## Plasmodium falciparum ARG Arginase

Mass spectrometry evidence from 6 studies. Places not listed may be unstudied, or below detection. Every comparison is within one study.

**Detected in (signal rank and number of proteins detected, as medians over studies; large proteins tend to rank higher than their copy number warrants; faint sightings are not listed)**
- ookinetes [no. 420 of 1400 (1 study)]
- cultured cells [no. 730 of 3800 (2 studies, 390 to 1100)]
- asexual blood stage (Plasmodium falciparum with Homo sapiens) [no. 1200 of 5900 (1 study)]
- stage V gametocytes [no. 810 of 2300 (1 study)]
- gametocytes [no. 1300 of 3300 (2 studies, 280 to 2400)]

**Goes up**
- GID1 knockout vs wild type, in Plasmodium falciparum parasites in cultured human red blood cells, whole cell lysate: 1.8× (n=5)
- GID2 knockout vs wild type, in Plasmodium falciparum parasites in cultured human red blood cells, whole cell lysate: 2.2× (n=5)